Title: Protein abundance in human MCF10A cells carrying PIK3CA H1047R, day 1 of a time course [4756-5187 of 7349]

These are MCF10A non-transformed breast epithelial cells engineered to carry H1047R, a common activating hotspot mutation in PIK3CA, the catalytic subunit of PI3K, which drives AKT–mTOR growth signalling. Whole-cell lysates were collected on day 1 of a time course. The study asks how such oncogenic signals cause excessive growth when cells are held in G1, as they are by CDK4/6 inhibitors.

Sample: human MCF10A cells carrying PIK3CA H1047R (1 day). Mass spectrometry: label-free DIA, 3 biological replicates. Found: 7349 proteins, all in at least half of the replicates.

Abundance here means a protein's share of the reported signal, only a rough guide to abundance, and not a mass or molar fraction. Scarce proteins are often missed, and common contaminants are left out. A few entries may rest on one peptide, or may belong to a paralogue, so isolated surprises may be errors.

PAK1 (Serine/threonine-protein kinase PAK 1): 5.5 ppm; UBR7 (Putative E3 ubiquitin-protein ligase UBR7): 5.5 ppm; ANXA13 (Annexin A13): 5.5 ppm; TDRD7 (Tudor domain-containing protein 7): 5.5 ppm; CEP43 (Centrosomal protein 43): 5.5 ppm; CPSF4 (Cleavage and polyadenylation specificity factor subunit 4): 5.5 ppm; BAD (Bcl2-associated agonist of cell death): 5.5 ppm; TNFAIP8 (Tumor necrosis factor alpha-induced protein 8): 5.5 ppm; TRAPPC11 (Trafficking protein particle complex subunit 11): 5.5 ppm; NDC80 (Kinetochore protein NDC80 homolog): 5.5 ppm; SIRT6 (NAD-dependent protein deacylase sirtuin-6): 5.5 ppm; METTL15 (12S rRNA N(4)-cytidine methyltransferase METTL15): 5.5 ppm; AFAP1 (Actin filament-associated protein 1): 5.4 ppm; VKORC1L1 (Vitamin-K-epoxide reductase (warfarin-sensitive)): 5.4 ppm; SPNS1 (Protein spinster homolog 1): 5.4 ppm; PNISR (Arginine/serine-rich protein PNISR): 5.4 ppm; POLR3C (DNA-directed RNA polymerase III subunit RPC3): 5.4 ppm; EP300 (Histone acetyltransferase p300): 5.4 ppm; TUT1 (Speckle targeted PIP5K1A-regulated poly(A) polymerase): 5.4 ppm; GNAI1 (Guanine nucleotide-binding protein G(i) subunit alpha-1): 5.4 ppm; UNC119 (Protein unc-119 homolog A): 5.4 ppm; RBPMS (RNA-binding protein with multiple splicing): 5.4 ppm; ZNFX1 (NFX1-type zinc finger-containing protein 1): 5.4 ppm; TFAP2A (Transcription factor AP-2-alpha): 5.4 ppm; TMEM201 (Transmembrane protein 201): 5.4 ppm; RUSF1 (RUS family member 1): 5.4 ppm; HID1 (Protein HID1): 5.4 ppm; ADD3 (Gamma-adducin): 5.3 ppm; PLEKHG5 (Pleckstrin homology domain-containing family G member 5): 5.3 ppm; TAF9 (Transcription initiation factor TFIID subunit 9): 5.3 ppm.
EFNB1 (Ephrin-B1): 5.3 ppm; PTGR2 (Prostaglandin reductase 2): 5.3 ppm; FZD6 (Frizzled-6): 5.3 ppm; TRAPPC2/TRAPPC2B (Trafficking protein particle complex subunit 2): 5.3 ppm; TRIM56 (E3 ubiquitin-protein ligase TRIM56): 5.3 ppm; ZDHHC13 (Palmitoyltransferase ZDHHC13): 5.3 ppm; DMAP1 (DNA methyltransferase 1-associated protein 1): 5.3 ppm; SCD5 (Stearoyl-CoA desaturase 5): 5.3 ppm; RAMAC (RNA guanine-N7 methyltransferase activating subunit): 5.3 ppm; EXOG (Nuclease EXOG, mitochondrial): 5.3 ppm; PRKAB1 (5'-AMP-activated protein kinase subunit beta-1): 5.3 ppm; CIAO2A (Cytosolic iron-sulfur assembly component 2A): 5.3 ppm; CHTF18 (Chromosome transmission fidelity protein 18 homolog): 5.3 ppm; C5orf22 (UPF0489 protein C5orf22): 5.3 ppm; FAM241A (Uncharacterized protein FAM241A): 5.3 ppm; RABEPK (Rab9 effector protein with kelch motifs): 5.3 ppm; GNA15 (Guanine nucleotide-binding protein subunit alpha-15): 5.3 ppm; FAM120B (Constitutive coactivator of peroxisome proliferator-activated receptor gamma): 5.3 ppm; RBM6 (RNA-binding protein 6): 5.2 ppm; ATXN7L3B (Ataxin-7-like protein 3B): 5.2 ppm; ARL2BP (ADP-ribosylation factor-like protein 2-binding protein): 5.2 ppm; CDC26 (Anaphase-promoting complex subunit CDC26): 5.2 ppm; FREM2 (FRAS1-related extracellular matrix protein 2): 5.2 ppm; PMF1 (Polyamine-modulated factor 1): 5.2 ppm; TUSC3 (Dolichyl-diphosphooligosaccharide--protein glycosyltransferase subunit TUSC3): 5.2 ppm; MICU2 (Calcium uptake protein 2, mitochondrial): 5.2 ppm; MTMR12 (Myotubularin-related protein 12): 5.2 ppm; ARHGEF11 (Rho guanine nucleotide exchange factor 11): 5.2 ppm; HPF1 (Histone PARylation factor 1): 5.2 ppm; TRIM3 (Tripartite motif-containing protein 3): 5.2 ppm.
ARID2 (AT-rich interactive domain-containing protein 2): 5.2 ppm; ATE1 (Arginyl-tRNA--protein transferase 1): 5.2 ppm; LXN (Latexin): 5.2 ppm; HMGN4 (High mobility group nucleosome-binding domain-containing protein 4): 5.2 ppm; MRPS14 (Small ribosomal subunit protein uS14m): 5.2 ppm; SPOUT1 (28S rRNA (uridine-N(3))-methyltransferase): 5.1 ppm; CHMP6 (Charged multivesicular body protein 6): 5.1 ppm; TANC2 (Protein TANC2): 5.1 ppm; ISCU (Iron-sulfur cluster assembly enzyme ISCU): 5.1 ppm; NDE1 (Nuclear distribution protein nudE homolog 1): 5.1 ppm; STARD7 (StAR-related lipid transfer protein 7, mitochondrial): 5.1 ppm; TSC22D2 (TSC22 domain family protein 2): 5.1 ppm; CAMLG (Guided entry of tail-anchored proteins factor CAMLG): 5.1 ppm; AGAP3 (Arf-GAP with GTPase, ANK repeat and PH domain-containing protein 3): 5.1 ppm; RTF2 (Replication termination factor 2): 5.1 ppm; HIP1 (Huntingtin-interacting protein 1): 5.1 ppm; NAB2 (NGFI-A-binding protein 2): 5.1 ppm; APOBEC3C (DNA dC->dU-editing enzyme APOBEC-3C): 5.1 ppm; FNBP4 (Formin-binding protein 4): 5.1 ppm; RCC1L (RCC1-like G exchanging factor-like protein): 5.1 ppm; CAMKK2 (Calcium/calmodulin-dependent protein kinase kinase 2): 5.1 ppm; SERF2 (Small EDRK-rich factor 2): 5.1 ppm; COQ7 (NADPH-dependent 3-demethoxyubiquinone 3-hydroxylase, mitochondrial): 5.1 ppm; ST3GAL4 (CMP-N-acetylneuraminate-beta-galactosamide-alpha-2,3-sialyltransferase 4): 5.1 ppm; CHURC1 (Protein Churchill): 5.1 ppm; RFX1 (MHC class II regulatory factor RFX1): 5.1 ppm; TMEM97 (Sigma intracellular receptor 2): 5.1 ppm; BUD23 (18S rRNA (guanine-N(7))-methyltransferase): 5 ppm; LPIN1 (Phosphatidate phosphatase LPIN1): 5 ppm; UBE2B (Ubiquitin-conjugating enzyme E2 B): 5 ppm.
UNC119B (Protein unc-119 homolog B): 5 ppm; SMYD5 (Protein-lysine N-trimethyltransferase SMYD5): 5 ppm; TRIM27 (Zinc finger protein RFP): 5 ppm; HPS5 (BLOC-2 complex member HPS5): 5 ppm; SCAF11 (Protein SCAF11): 5 ppm; SYNRG (Synergin gamma): 5 ppm; CKAP2 (Cytoskeleton-associated protein 2): 5 ppm; BMP2K (BMP-2-inducible protein kinase): 5 ppm; LGMN (Legumain): 5 ppm; MARS2 (Methionine--tRNA ligase, mitochondrial): 5 ppm; PPCDC (Phosphopantothenoylcysteine decarboxylase): 5 ppm; DVL1 (Segment polarity protein dishevelled homolog DVL-1): 5 ppm; PDCD2 (Programmed cell death protein 2): 5 ppm; REXO4 (RNA exonuclease 4): 5 ppm; UXT (Protein UXT): 5 ppm; DAB2IP (Disabled homolog 2-interacting protein): 5 ppm; RLIG1 (RNA ligase 1): 5 ppm; UPF3B (Regulator of nonsense transcripts 3B): 5 ppm; TBC1D17 (TBC1 domain family member 17): 5 ppm; HDAC3 (Histone deacetylase 3): 4.9 ppm; SMARCAD1 (SWI/SNF-related matrix-associated actin-dependent regulator of chromatin subfamily A containing DEAD/H box 1): 4.9 ppm; DNASE1L1 (Deoxyribonuclease-1-like 1): 4.9 ppm; CKS2 (Cyclin-dependent kinases regulatory subunit 2): 4.9 ppm; MLLT1 (Protein ENL): 4.9 ppm; C2orf49 (Ashwin): 4.9 ppm; ANAPC4 (Anaphase-promoting complex subunit 4): 4.9 ppm; VSNL1 (Visinin-like protein 1): 4.9 ppm; ACACB (Acetyl-CoA carboxylase 2): 4.9 ppm; SH3BP4 (SH3 domain-binding protein 4): 4.9 ppm; STK32C (Serine/threonine-protein kinase 32C): 4.9 ppm.
PHKG2 (Phosphorylase b kinase gamma catalytic chain, liver/testis isoform): 4.9 ppm; AFTPH (Aftiphilin): 4.9 ppm; JAGN1 (Protein jagunal homolog 1): 4.9 ppm; TMEM87A (Transmembrane protein 87A): 4.9 ppm; TMLHE (Trimethyllysine dioxygenase, mitochondrial): 4.9 ppm; BET1L (BET1-like protein): 4.9 ppm; GCFC2 (Intron Large complex component GCFC2): 4.9 ppm; MAOA (Amine oxidase [flavin-containing] A): 4.9 ppm; RGPD8 (RANBP2-like and GRIP domain-containing protein 8): 4.8 ppm; DHX33 (ATP-dependent RNA helicase DHX33): 4.8 ppm; ISCA1 (Iron-sulfur cluster assembly 1 homolog, mitochondrial): 4.8 ppm; FAM98C (Protein FAM98C): 4.8 ppm; TARBP1 (tRNA (guanosine(18)-2'-O)-methyltransferase TARBP1): 4.8 ppm; PPP1R9B (Neurabin-2): 4.8 ppm; CDK5RAP2 (CDK5 regulatory subunit-associated protein 2): 4.8 ppm; SRP19 (Signal recognition particle 19 kDa protein): 4.8 ppm; SMDT1 (Essential MCU regulator, mitochondrial): 4.8 ppm; EPHA1 (Ephrin type-A receptor 1): 4.8 ppm; PANX1 (Pannexin-1): 4.8 ppm; SULT2B1 (Sulfotransferase 2B1): 4.8 ppm; TMBIM6 (Bax inhibitor 1): 4.8 ppm; MED29 (Mediator of RNA polymerase II transcription subunit 29): 4.8 ppm; PHC3 (Polyhomeotic-like protein 3): 4.8 ppm; ZKSCAN8 (Zinc finger protein with KRAB and SCAN domains 8): 4.8 ppm; CYBA (Cytochrome b-245 light chain): 4.8 ppm; SFSWAP (Splicing factor, suppressor of white-apricot homolog): 4.8 ppm; CKS1B (Cyclin-dependent kinases regulatory subunit 1): 4.8 ppm; USP48 (Ubiquitin carboxyl-terminal hydrolase 48): 4.8 ppm; PANK2 (Pantothenate kinase 2, mitochondrial): 4.8 ppm; MEF2D (Myocyte-specific enhancer factor 2D): 4.8 ppm.
RUFY2 (RUN and FYVE domain-containing protein 2): 4.8 ppm; PARD6B (Partitioning defective 6 homolog beta): 4.8 ppm; MAP2K7 (Dual specificity mitogen-activated protein kinase kinase 7): 4.7 ppm; ULK3 (Serine/threonine-protein kinase ULK3): 4.7 ppm; AJUBA (LIM domain-containing protein ajuba): 4.7 ppm; ATP13A3 (Polyamine-transporting ATPase 13A3): 4.7 ppm; CPTP (Ceramide-1-phosphate transfer protein): 4.7 ppm; SRR (Serine racemase): 4.7 ppm; KLRG2 (Killer cell lectin-like receptor subfamily G member 2): 4.7 ppm; ABL1 (Tyrosine-protein kinase ABL1): 4.7 ppm; CLN5 (Bis(monoacylglycero)phosphate synthase CLN5): 4.7 ppm; ANO6 (Anoctamin-6): 4.7 ppm; SMAD3 (Mothers against decapentaplegic homolog 3): 4.7 ppm; FCHO2 (F-BAR domain only protein 2): 4.7 ppm; RCOR3 (REST corepressor 3): 4.7 ppm; TMUB1 (Transmembrane and ubiquitin-like domain-containing protein 1): 4.7 ppm; RBIS (Ribosomal biogenesis factor): 4.7 ppm; WDR37 (WD repeat-containing protein 37): 4.7 ppm; ZNF512 (Zinc finger protein 512): 4.7 ppm; CCDC186 (Coiled-coil domain-containing protein 186): 4.7 ppm; TGM2 (Protein-glutamine gamma-glutamyltransferase 2): 4.7 ppm; RPS6KA5 (Ribosomal protein S6 kinase alpha-5): 4.7 ppm; CGGBP1 (CGG triplet repeat-binding protein 1): 4.7 ppm; HELZ2 (3'-5' exoribonuclease HELZ2): 4.7 ppm; CNOT8 (CCR4-NOT transcription complex subunit 8): 4.7 ppm; TMEM63A (Mechanosensitive cation channel TMEM63A): 4.7 ppm; SGSH (N-sulphoglucosamine sulphohydrolase): 4.6 ppm; MLPH (Melanophilin): 4.6 ppm; PRMT7 (Protein arginine N-methyltransferase 7): 4.6 ppm; UCKL1 (Uridine-cytidine kinase-like 1): 4.6 ppm.
DOP1B (Protein DOP1B): 4.6 ppm; NR2C2AP (Nuclear receptor 2C2-associated protein): 4.6 ppm; TFCP2 (Alpha-globin transcription factor CP2): 4.6 ppm; GSDMC (Gasdermin-C): 4.6 ppm; TOP1MT (DNA topoisomerase I, mitochondrial): 4.6 ppm; TARBP2 (RISC-loading complex subunit TARBP2): 4.6 ppm; PEDS1 (Plasmanylethanolamine desaturase 1): 4.6 ppm; SNX7 (Sorting nexin-7): 4.6 ppm; ATAD2B (ATPase family AAA domain-containing protein 2B): 4.6 ppm; MTERF4 (Transcription termination factor 4, mitochondrial): 4.6 ppm; CDK13 (Cyclin-dependent kinase 13): 4.6 ppm; ITFG1 (T-cell immunomodulatory protein): 4.6 ppm; CMIP (C-Maf-inducing protein): 4.6 ppm; PRSS8 (Prostasin): 4.6 ppm; SPAST (Spastin): 4.6 ppm; WBP2 (WW domain-binding protein 2): 4.6 ppm; BLOC1S2 (Biogenesis of lysosome-related organelles complex 1 subunit 2): 4.6 ppm; MRPL32 (Large ribosomal subunit protein bL32m): 4.6 ppm; TMED1 (Transmembrane emp24 domain-containing protein 1): 4.6 ppm; DYSF (Dysferlin): 4.6 ppm; SCLT1 (Sodium channel and clathrin linker 1): 4.6 ppm; IL1B (Interleukin-1 beta): 4.6 ppm; RNF31 (E3 ubiquitin-protein ligase RNF31): 4.6 ppm; KIF3B (Kinesin-like protein KIF3B): 4.6 ppm; STAG1 (Cohesin subunit SA-1): 4.6 ppm; RABAC1 (Prenylated Rab acceptor protein 1): 4.5 ppm; CDC42EP1 (Cdc42 effector protein 1): 4.5 ppm; AKAP17A (A-kinase anchor protein 17A): 4.5 ppm; CRYL1 (Lambda-crystallin homolog): 4.5 ppm; TXNIP (Thioredoxin-interacting protein): 4.5 ppm.
CDC40 (Pre-mRNA-processing factor 17): 4.5 ppm; SLC30A6 (Zinc transporter 6): 4.5 ppm; USP11 (Ubiquitin carboxyl-terminal hydrolase): 4.5 ppm; SPINT2 (Kunitz-type protease inhibitor 2): 4.5 ppm; FTSJ1 (tRNA (cytidine(32)/guanosine(34)-2'-O)-methyltransferase): 4.5 ppm; PICK1 (PRKCA-binding protein): 4.5 ppm; TMEM160 (Transmembrane protein 160): 4.5 ppm; LIMK2 (LIM domain kinase 2): 4.5 ppm; WDR7 (WD repeat-containing protein 7): 4.5 ppm; CLCN7 (H(+)/Cl(-) exchange transporter 7): 4.5 ppm; ACTR6 (Actin-related protein 6): 4.5 ppm; ATR (Serine/threonine-protein kinase ATR): 4.5 ppm; BRD8 (Bromodomain-containing protein 8): 4.5 ppm; STARD10 (START domain-containing protein 10): 4.5 ppm; RIOK3 (Serine/threonine-protein kinase RIO3): 4.5 ppm; PRXL2C (Peroxiredoxin-like 2C): 4.5 ppm; LDHAL6A (L-lactate dehydrogenase A-like 6A): 4.5 ppm; CORO2A (Coronin-2A): 4.5 ppm; RHPN2 (Rhophilin-2): 4.5 ppm; GTF2E1 (General transcription factor IIE subunit 1): 4.5 ppm; GFOD1 (Glucose-fructose oxidoreductase domain-containing protein 1): 4.5 ppm; PRPF39 (Pre-mRNA-processing factor 39): 4.5 ppm; TRMT10A (tRNA methyltransferase 10 homolog A): 4.5 ppm; KDELR3 (ER lumen protein-retaining receptor 3): 4.5 ppm; TNFRSF10D (Tumor necrosis factor receptor superfamily member 10D): 4.5 ppm; CYFIP2 (Cytoplasmic FMR1-interacting protein): 4.5 ppm; DIAPH3 (Protein diaphanous homolog 3): 4.4 ppm; ALS2CL (ALS2 C-terminal-like protein): 4.4 ppm; DPY19L1 (Probable C-mannosyltransferase DPY19L1): 4.4 ppm; AGPAT1 (1-acyl-sn-glycerol-3-phosphate acyltransferase alpha): 4.4 ppm.
ARHGEF17 (Rho guanine nucleotide exchange factor 17): 4.4 ppm; SLC44A1 (Choline transporter-like protein 1): 4.4 ppm; MOCS2 (Molybdopterin synthase catalytic subunit): 4.4 ppm; PLSCR3 (Phospholipid scramblase 3): 4.4 ppm; CARNMT1 (Carnosine N-methyltransferase): 4.4 ppm; BDH2 (Dehydrogenase/reductase SDR family member 6): 4.4 ppm; ENTPD6 (Ectonucleoside triphosphate diphosphohydrolase 6): 4.4 ppm; APAF1 (Apoptotic protease-activating factor 1): 4.4 ppm; PAAF1 (Proteasomal ATPase-associated factor 1): 4.4 ppm; PINX1 (PIN2/TERF1-interacting telomerase inhibitor 1): 4.4 ppm; PIK3CB (Phosphatidylinositol 4,5-bisphosphate 3-kinase catalytic subunit beta isoform): 4.4 ppm; L3HYPDH (Trans-3-hydroxy-L-proline dehydratase): 4.4 ppm; PDZD8 (PDZ domain-containing protein 8): 4.4 ppm; GPR108 (Protein GPR108): 4.4 ppm; MTO1 (5-taurinomethyluridine-[tRNA] synthase subunit MTO1, mitochondrial): 4.4 ppm; ZGPAT (Zinc finger CCCH-type with G patch domain-containing protein): 4.4 ppm; KLF5 (Krueppel-like factor 5): 4.4 ppm; LGALSL (Galectin-related protein): 4.4 ppm; SDHC (Succinate dehydrogenase cytochrome b560 subunit, mitochondrial): 4.4 ppm; TBC1D25 (TBC1 domain family member 25): 4.4 ppm; WASF3 (Actin-binding protein WASF3): 4.3 ppm; ZC3H13 (Zinc finger CCCH domain-containing protein 13): 4.3 ppm; TAF6 (Transcription initiation factor TFIID subunit 6): 4.3 ppm; ZWILCH (Protein zwilch homolog): 4.3 ppm; LAMB2 (Laminin subunit beta-2): 4.3 ppm; PPTC7 (Protein phosphatase PTC7 homolog): 4.3 ppm; CD151 (CD151 antigen): 4.3 ppm; NF1 (Neurofibromin): 4.3 ppm; STK17A (Serine/threonine-protein kinase 17A): 4.3 ppm; CDK2AP1 (Cyclin-dependent kinase 2-associated protein 1): 4.3 ppm.
POLR3F (DNA-directed RNA polymerase III subunit RPC6): 4.3 ppm; CRABP2 (Cellular retinoic acid-binding protein 2): 4.3 ppm; UBR2 (E3 ubiquitin-protein ligase UBR2): 4.3 ppm; PMS2 (Mismatch repair endonuclease PMS2): 4.3 ppm; FUCA2 (Plasma alpha-L-fucosidase): 4.3 ppm; RNF123 (E3 ubiquitin-protein ligase RNF123): 4.3 ppm; FAM83F (Protein FAM83F): 4.3 ppm; SLC25A18 (Mitochondrial glutamate carrier 2): 4.3 ppm; METTL2A (tRNA N(3)-cytidine methyltransferase METTL2A): 4.3 ppm; GOLGA7 (Golgin subfamily A member 7): 4.2 ppm; HELZ (Probable helicase with zinc finger domain): 4.2 ppm; MTMR14 (Phosphatidylinositol-3,5-bisphosphate 3-phosphatase MTMR14): 4.2 ppm; FUNDC2 (FUN14 domain-containing protein 2): 4.2 ppm; VTI1A (Vesicle transport through interaction with t-SNAREs homolog 1A): 4.2 ppm; CDK18 (Cyclin-dependent kinase 18): 4.2 ppm; INIP (SOSS complex subunit C): 4.2 ppm; RNASE7 (Ribonuclease 7): 4.2 ppm; GTF2H2/GTF2H2C (General transcription factor IIH subunit 2): 4.2 ppm; CYP4F11 (Cytochrome P450 4F11): 4.2 ppm; TGFB1 (Transforming growth factor beta-1 proprotein): 4.2 ppm; AURKA (Aurora kinase A): 4.2 ppm; MCRIP1 (Mapk-regulated corepressor-interacting protein 1): 4.2 ppm; ITPRIP (Inositol 1,4,5-trisphosphate receptor-interacting protein): 4.2 ppm; CELSR1 (Cadherin EGF LAG seven-pass G-type receptor 1): 4.2 ppm; TIMM17A (Mitochondrial import inner membrane translocase subunit Tim17-A): 4.2 ppm; PDCL (Phosducin-like protein): 4.2 ppm; SPTLC3 (Serine palmitoyltransferase 3): 4.2 ppm; SLC25A40 (Mitochondrial glutathione transporter SLC25A40): 4.2 ppm; LPIN3 (Phosphatidate phosphatase LPIN3): 4.2 ppm; IRAK4 (Interleukin-1 receptor-associated kinase 4): 4.2 ppm.
ATPAF2 (ATP synthase mitochondrial F1 complex assembly factor 2): 4.2 ppm; CTSH (Pro-cathepsin H): 4.2 ppm; OSBPL1A (Oxysterol-binding protein-related protein 1): 4.2 ppm; CEP41 (Centrosomal protein of 41 kDa): 4.2 ppm; THOC7 (THO complex subunit 7): 4.2 ppm; FHL3 (Four and a half LIM domains protein 3): 4.2 ppm; ACSS3 (Acyl-CoA synthetase short-chain family member 3, mitochondrial): 4.2 ppm; PDXP (Chronophin): 4.2 ppm; FIBP (Acidic fibroblast growth factor intracellular-binding protein): 4.2 ppm; ACTR3B (Actin-related protein 3B): 4.2 ppm; STX17 (Syntaxin-17): 4.2 ppm; ZFPL1 (Zinc finger protein-like 1): 4.2 ppm; PRKAG2 (5'-AMP-activated protein kinase subunit gamma-2): 4.2 ppm; WAC (WW domain-containing adapter protein with coiled-coil): 4.2 ppm; MGAT4B (Alpha-1,3-mannosyl-glycoprotein 4-beta-N-acetylglucosaminyltransferase B): 4.2 ppm; PRMT9 (Protein arginine N-methyltransferase 9): 4.2 ppm; FTL (Ferritin light chain): 4.2 ppm; RGPD4 (RanBP2-like and GRIP domain-containing protein 4): 4.1 ppm; LTBR (Tumor necrosis factor receptor superfamily member 3): 4.1 ppm; CMC2 (COX assembly mitochondrial protein 2 homolog): 4.1 ppm; MAST2 (Microtubule-associated serine/threonine-protein kinase 2): 4.1 ppm; OS9 (Protein OS-9): 4.1 ppm; GPR107 (Protein GPR107): 4.1 ppm; TRAPPC10 (Trafficking protein particle complex subunit 10): 4.1 ppm; RAB29 (Ras-related protein Rab-7L1): 4.1 ppm; GTPBP3 (5-taurinomethyluridine-[tRNA] synthase subunit GTPB3, mitochondrial): 4.1 ppm; KCT2 (Keratinocyte-associated transmembrane protein 2): 4.1 ppm; SHARPIN (Sharpin): 4.1 ppm; UQCC6 (Ubiquinol-cytochrome c reductase complex assembly factor 6): 4.1 ppm; PHLDB1 (Pleckstrin homology-like domain family B member 1): 4.1 ppm.
SLC6A8 (Sodium- and chloride-dependent creatine transporter 1): 4.1 ppm; RNASET2 (Ribonuclease T2): 4.1 ppm; CREB1 (Cyclic AMP-responsive element-binding protein 1): 4.1 ppm; NME2P1 (Putative nucleoside diphosphate kinase): 4.1 ppm; SNUPN (Snurportin-1): 4.1 ppm; PLEKHA2 (Pleckstrin homology domain-containing family A member 2): 4.1 ppm; TXNL4A (Thioredoxin-like protein 4A): 4.1 ppm; LGALS7 (Galectin-7): 4.1 ppm; POLR3G (DNA-directed RNA polymerase III subunit RPC7): 4.1 ppm; MAP7D3 (MAP7 domain-containing protein 3): 4.1 ppm; HSPA12A (Heat shock 70 kDa protein 12A): 4.1 ppm; HDAC7 (Histone deacetylase 7): 4.1 ppm; BORCS7 (BLOC-1-related complex subunit 7): 4.1 ppm; POP7 (Ribonuclease P protein subunit p20): 4.1 ppm; NOL12 (Nucleolar protein 12): 4.1 ppm; UBIAD1 (UbiA prenyltransferase domain-containing protein 1): 4.1 ppm; KDELR2 (ER lumen protein-retaining receptor 2): 4.1 ppm; DNAJC5 (DnaJ homolog subfamily C member 5): 4.1 ppm; GALM (Galactose mutarotase): 4.1 ppm; C6orf132 (Uncharacterized protein C6orf132): 4.1 ppm; AP3B2 (AP-3 complex subunit beta-2): 4 ppm; RSRC2 (Arginine/serine-rich coiled-coil protein 2): 4 ppm; RIOK2 (Serine/threonine-protein kinase RIO2): 4 ppm; SGTB (Small glutamine-rich tetratricopeptide repeat-containing protein beta): 4 ppm; RHOD (Rho-related GTP-binding protein RhoD): 4 ppm; ADAM17 (Disintegrin and metalloproteinase domain-containing protein 17): 4 ppm; GEMIN7 (Gem-associated protein 7): 4 ppm; GINS4 (DNA replication complex GINS protein SLD5): 4 ppm; SEMA4B (Semaphorin-4B): 4 ppm; LIMD1 (LIM domain-containing protein 1): 4 ppm.
IMPA2 (Inositol monophosphatase 2): 4 ppm; MAPRE3 (Microtubule-associated protein RP/EB family member 3): 4 ppm; SNX18 (Sorting nexin-18): 4 ppm; NAXD (ATP-dependent (S)-NAD(P)H-hydrate dehydratase): 4 ppm; GFAP (Glial fibrillary acidic protein): 4 ppm; ELP6 (Elongator complex protein 6): 4 ppm; GTPBP6 (Putative GTP-binding protein 6): 4 ppm; UQCC1 (Ubiquinol-cytochrome c reductase complex assembly factor 1): 4 ppm; GOLGA1 (Golgin subfamily A member 1): 4 ppm; ABCC5 (ATP-binding cassette sub-family C member 5): 4 ppm; POLR2M (DNA-directed RNA polymerase II subunit GRINL1A, isoforms 4/5): 4 ppm; PLCD3 (1-phosphatidylinositol 4,5-bisphosphate phosphodiesterase delta-3): 4 ppm; YEATS4 (YEATS domain-containing protein 4): 3.9 ppm; GPAT3 (Glycerol-3-phosphate acyltransferase 3): 3.9 ppm; LIG1 (DNA ligase 1): 3.9 ppm; POGK (Pogo transposable element with KRAB domain): 3.9 ppm; CASD1 (N-acetylneuraminate 9-O-acetyltransferase): 3.9 ppm; PPP1R14C (Protein phosphatase 1 regulatory subunit 14C): 3.9 ppm; KCMF1 (E3 ubiquitin-protein ligase KCMF1): 3.9 ppm; MKLN1 (Muskelin): 3.9 ppm; KMO (Kynurenine 3-monooxygenase): 3.9 ppm; TTC9C (Tetratricopeptide repeat protein 9C): 3.9 ppm; NCOA4 (Nuclear receptor coactivator 4): 3.9 ppm; TDRKH (Tudor and KH domain-containing protein): 3.9 ppm; ELOVL5 (Very long chain fatty acid elongase 5): 3.9 ppm; GPALPP1 (GPALPP motifs-containing protein 1): 3.9 ppm; IFIT5 (Interferon-induced protein with tetratricopeptide repeats 5): 3.9 ppm; TRAFD1 (TRAF-type zinc finger domain-containing protein 1): 3.9 ppm; LRCH1 (Leucine-rich repeat and calponin homology domain-containing protein 1): 3.9 ppm; SLC35A2 (UDP-galactose translocator): 3.9 ppm.
ARHGEF12 (Rho guanine nucleotide exchange factor 12): 3.9 ppm; CNNM4 (Metal transporter CNNM4): 3.9 ppm; INTS2 (Integrator complex subunit 2): 3.9 ppm; AP4E1 (AP-4 complex subunit epsilon-1): 3.9 ppm; TLK2 (Serine/threonine-protein kinase tousled-like 2): 3.9 ppm; MED10 (Mediator of RNA polymerase II transcription subunit 10): 3.9 ppm; ITPR2 (Inositol 1,4,5-trisphosphate-gated calcium channel ITPR2): 3.9 ppm; DNAJB14 (DnaJ homolog subfamily B member 14): 3.9 ppm; METTL14 (N(6)-adenosine-methyltransferase non-catalytic subunit METTL14): 3.9 ppm; MRPL35 (Large ribosomal subunit protein bL35m): 3.9 ppm; DDR1 (Epithelial discoidin domain-containing receptor 1): 3.9 ppm; PLXDC2 (Plexin domain-containing protein 2): 3.9 ppm; SLC22A5 (Organic cation/carnitine transporter 2): 3.9 ppm; DUSP14 (Dual specificity protein phosphatase 14): 3.9 ppm; GALT (Galactose-1-phosphate uridylyltransferase): 3.8 ppm; TBP (TATA-box-binding protein): 3.8 ppm; CDYL (Chromodomain Y-like protein): 3.8 ppm; ASF1A (Histone chaperone ASF1A): 3.8 ppm; VPS41 (Vacuolar protein sorting-associated protein 41 homolog): 3.8 ppm; ATP6V1B1 (V-type proton ATPase subunit B, kidney isoform): 3.8 ppm; NEPRO (Nucleolus and neural progenitor protein): 3.8 ppm; EIF1AD (Probable RNA-binding protein EIF1AD): 3.8 ppm; MOSPD2 (Motile sperm domain-containing protein 2): 3.8 ppm; CDC20 (Cell division cycle protein 20 homolog): 3.8 ppm; SAMD4B (Protein Smaug homolog 2): 3.8 ppm; SPIN1 (Spindlin-1): 3.8 ppm; SLC5A6 (Sodium-dependent multivitamin transporter): 3.8 ppm; PARG (Poly(ADP-ribose) glycohydrolase): 3.8 ppm; CLCN3 (H(+)/Cl(-) exchange transporter 3): 3.7 ppm; BCL7A (B-cell CLL/lymphoma 7 protein family member A): 3.7 ppm.
ETV3 (ETS translocation variant 3): 3.7 ppm; PITPNM1 (Membrane-associated phosphatidylinositol transfer protein 1): 3.7 ppm; PEX16 (Peroxisomal membrane protein PEX16): 3.7 ppm; HYDIN (Hydrocephalus-inducing protein homolog): 3.7 ppm; PRIM1 (DNA primase small subunit): 3.7 ppm; PTPMT1 (Phosphatidylglycerophosphatase and protein-tyrosine phosphatase 1): 3.7 ppm; ACP6 (Lysophosphatidic acid phosphatase type 6): 3.7 ppm; SMIM20 (Small integral membrane protein 20): 3.7 ppm; ICAM1 (Intercellular adhesion molecule 1): 3.7 ppm; RBCK1 (RanBP-type and C3HC4-type zinc finger-containing protein 1): 3.7 ppm; BAG1 (BAG family molecular chaperone regulator 1): 3.7 ppm; C15orf40 (UPF0235 protein C15orf40): 3.7 ppm.